== Danio rerio gpd1c (Glycerol-3-phosphate dehydrogenase) [Q7T3H5] ==

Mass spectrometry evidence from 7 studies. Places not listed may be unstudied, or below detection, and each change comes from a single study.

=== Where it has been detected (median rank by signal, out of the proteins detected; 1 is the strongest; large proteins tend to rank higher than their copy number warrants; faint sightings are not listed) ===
* gastrointestinal tract  no. 230 of 1700 (1 study)
* liver  no. 210 of 700 (1 study)
* sperm  no. 770 of 4700 (1 study)
* PAC2 cells  no. 1100 of 6400 (1 study)
* larval trunk  no. 1400 of 5700 (1 study)
* eye  no. 1000 of 2700 (1 study)
* atrium  no. 2200 of 5300 (1 study)
* ventricle  no. 2400 of 5000 (1 study)